# Aedes aegypti 23687632 – Uncharacterized protein [J9EA61]

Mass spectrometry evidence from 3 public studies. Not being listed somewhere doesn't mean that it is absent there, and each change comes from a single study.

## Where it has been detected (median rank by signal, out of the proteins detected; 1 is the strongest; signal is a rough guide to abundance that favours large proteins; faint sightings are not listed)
* larva  #280 of 860 (1 study)
* adult female  #230 of 450 (1 study)
* testis (Aedes aegypti with Wolbachia pipientis)  #720 of 2400 (1 study)
* midgut  #860 of 2900 (1 study)

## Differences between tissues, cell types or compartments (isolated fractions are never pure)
* Aedes aegypti; early embryo vs testis: quantified only in testis (n=3)